== Tpt1 (Translationally-controlled tumor protein), Rattus norvegicus ==

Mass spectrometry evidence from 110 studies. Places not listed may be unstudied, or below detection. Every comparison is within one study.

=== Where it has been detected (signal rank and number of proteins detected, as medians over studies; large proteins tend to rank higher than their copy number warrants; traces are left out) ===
• RCS cells [rank 140 of 3400 (1 study)]
• cultured neuronal cells [rank 240 of 6300 (1 study)]
• cardiac fibroblasts [rank 170 of 2800 (1 study)]
• astrocytes [rank 160 of 2200 (2 studies, 140 to 170)]
• PC12 cells [rank 200 of 3600 (3 studies, 85 to 210)]
• spleen [rank 180 of 2600 (1 study)]
• cardiomyocytes [rank 220 of 3500 (4 studies, 130 to 670)]
• ovary [rank 200 of 2400 (1 study)]
• medial prefrontal cortex [rank 270 of 4500 (1 study)]
• primary hepatocytes [rank 210 of 2200 (1 study)]
• right atrium [rank 340 of 5700 (1 study)]
• left atrium [rank 360 of 5600 (1 study)]
• cerebral cortex [rank 320 of 3900 (1 study)]
• NR8383 cells [rank 330 of 3700 (2 studies, 260 to 400)]
• left ventricle [rank 400 of 5400 (1 study)]
• spermatids [rank 380 of 4200 (1 study)]
• Sertoli cells [rank 400 of 4400 (1 study)]
• heart primordium [rank 530 of 7200 (1 study)]
• spermatocytes [rank 410 of 4300 (1 study)]
• heart left ventricle [rank 360 of 3300 (5 studies, 320 to 1000)]
• INS-1 832/13 cells [rank 360 of 3200 (1 study)]
• heart ventricle [rank 310 of 2100 (1 study)]
• muscle [rank 250 of 1400 (1 study)]
• right ventricle [rank 390 of 3200 (2 studies, 380 to 400)]
• spinal cord [rank 550 of 5500 (4 studies, 400 to 760)]
• skeletal muscle [rank 380 of 2600 (2 studies, 120 to 640)]
• cortical neurons [rank 430 of 3300 (2 studies, 380 to 480)]
• INS-1 cells [rank 560 of 5000 (1 study)]
• medial amygdala [rank 530 of 4500 (1 study)]
• primitive heart tube [rank 700 of 7100 (1 study)]
• spinal dorsal horn [rank 340 of 1700 (1 study)]
• hippocampus [rank 570 of 4400 (9 studies, middle half 460 to 990)]
• thymus [rank 530 of 3800 (1 study)]
• gastrocnemius muscle [rank 180 of 400 (1 study)]
• NR8383 macrophages [rank 330 of 1300 (1 study)]
• nucleus accumbens [rank 720 of 5900 (2 studies, 620 to 810)]
• INS-1E cells [rank 760 of 6300 (2 studies, 360 to 1200)]
• bone marrow mesenchymal stromal cells [rank 860 of 7300 (1 study)]
• neocortex [rank 580 of 3300 (1 study)]
• bronchoalveolar lavage fluid [rank 340 of 1100 (1 study)]
• frontal cortex [rank 780 of 5800 (2 studies, 400 to 1200)]
• lung [rank 740 of 5100 (3 studies, 390 to 1300)]
• C6 cells [rank 350 of 1100 (2 studies, 150 to 550)]
• colon [rank 460 of 1800 (1 study)]
• brain [rank 620 of 3200 (9 studies, middle half 220 to 820)]
• cochlea [rank 510 of 2000 (1 study)]
• liver [rank 630 of 3000 (14 studies, middle half 450 to 800)]
• testis [rank 630 of 3000 (4 studies, 280 to 1000)]
• submandibular gland [rank 830 of 4700 (1 study)]
• kidney [rank 800 of 4000 (6 studies, 390 to 1400)]
• ependymal cells [rank 430 of 1100 (1 study)]
• heart [rank 600 of 2100 (14 studies, middle half 400 to 850)]
• glomerulus [rank 1100 of 6200 (1 study)]
• kidney tubules [rank 1000 of 5900 (1 study)]
• plantaris muscle [rank 480 of 1100 (1 study)]
• atrial cardiomyocytes [rank 1100 of 4400 (1 study)]
• visual cortex [rank 700 of 1900 (1 study)]
• trigeminal ganglion [rank 1100 of 4800 (1 study)]
• oligodendrocyte precursor cells [rank 960 of 3400 (1 study)]
• cardiomyocyte-neuron co-culture [rank 830 of 2500 (1 study)]
• retina [rank 470 of 690 (1 study)]
• cerebellar white matter [rank 1400 of 4900 (1 study)]
• lateral septum [rank 1400 of 3800 (1 study)]
• cerebellum molecular layer [rank 1700 of 5100 (1 study)]
• neurointermediate lobe of pituitary [rank 2200 of 7400 (2 studies, 1700 to 2600)]
• R28 cells [rank 2200 of 4200 (1 study)]

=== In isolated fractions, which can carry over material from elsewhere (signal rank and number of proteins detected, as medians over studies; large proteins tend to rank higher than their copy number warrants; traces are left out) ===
• INS-1E cells, cytoplasm [rank 160 of 6800 (1 study)]
• NR8383 cells, culture medium [rank 83 of 450 (1 study)]
• NR8383 macrophages, culture medium [rank 98 of 540 (1 study)]
• PC12 cells, culture medium [rank 230 of 1600 (2 studies, 150 to 320)]
• primary hepatocytes, culture medium [rank 160 of 720 (1 study)]
• C6 cells, culture medium [rank 170 of 630 (1 study)]
• outer renal cortex, depleted of abundant proteins [rank 310 of 1500 (1 study)]
• juxtamedullary renal cortex, depleted of abundant proteins [rank 340 of 1500 (1 study)]
• cultured neuronal cells, culture medium [rank 570 of 2900 (1 study)]
• hippocampus, synaptoneurosomes [rank 810 of 3800 (1 study)]
• right ventricle, mitochondria [rank 700 of 2500 (1 study)]
• liver, microsomes [rank 1200 of 5400 (1 study)]
• frontal cortex, synaptosomes [rank 1500 of 6700 (1 study)]
• L6 myoblasts, membranes [rank 1800 of 6200 (1 study)]

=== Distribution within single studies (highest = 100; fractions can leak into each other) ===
• skeletal muscle 100, heart 42, liver 41, spleen 38, down to lung 18
• skeletal muscle 100, testis 56, kidney 43, lung 41
• fractions of INS-1E cells: cytoplasm 100, whole 40, nucleus 1, membranes 1

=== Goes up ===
• pregnancy (day 18 of gestation) vs non-pregnant — liver of adult female Wistar rats — 1.6x (n=7)
• iE-DAP (24 h) vs untreated — rat alveolar macrophage NR8383 cells — 1.6x (n=4)

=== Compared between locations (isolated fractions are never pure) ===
• cytoplasm vs total lysate — Rattus norvegicus INS-1E cells — 1.9x higher (n=3)
• membrane fraction vs total lysate — Rattus norvegicus INS-1E cells — 40x lower (n=3)
• nucleus vs total lysate — Rattus norvegicus INS-1E cells — 30x lower (n=3)
• skeletal muscle vs liver, both fresh frozen — Rattus norvegicus — 1.6x higher (n=4)
• skeletal muscle vs heart — Rattus norvegicus — 2.8x higher (n=8, technical repeats)
• leg muscle vs kidney — Rattus norvegicus — 2.5x higher (n=4)
• testis vs liver, both fresh frozen — Rattus norvegicus — 1.6x lower (n=4)